KHSRP Far upstream element-binding protein 2, Gallus gallus

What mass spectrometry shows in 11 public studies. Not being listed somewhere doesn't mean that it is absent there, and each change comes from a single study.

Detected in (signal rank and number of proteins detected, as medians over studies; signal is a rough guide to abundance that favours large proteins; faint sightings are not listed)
upper beak epithelium  no. 42 of 1500 (1 study)
egg tooth  no. 57 of 1400 (1 study)
brain  no. 190 of 6300 (1 study)
bursa of Fabricius (Gallus gallus with Reticuloendotheliosis virus)  no. 210 of 5600 (1 study)
DT40 cells  no. 210 of 5100 (2 studies, 130 to 290)
embryonic fibroblasts  no. 240 of 2300 (1 study)
skeletal muscle  no. 170 of 1000 (1 study)
midbrain  no. 590 of 5800 (1 study)
liver  no. 650 of 3300 (2 studies, 330 to 970)

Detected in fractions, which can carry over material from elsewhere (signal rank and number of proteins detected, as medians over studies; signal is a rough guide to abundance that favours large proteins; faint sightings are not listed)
DT40 cells, chromatin  no. 23 of 4200 (1 study)

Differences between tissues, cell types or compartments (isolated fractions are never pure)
Gallus gallus embryo cells | migrasomes (collagen) vs cell body | 2.5-fold lower (n=3)
Gallus gallus embryo cells | migrasomes (trypsin) vs cell body | 2.4-fold lower (n=2)

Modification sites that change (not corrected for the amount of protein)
S542 phosphorylation (Q8UVD9): chicken embryos (blastoderm) | 4 h incubation at 37.8 °C vs diapause | 1.4-fold lower (n=3)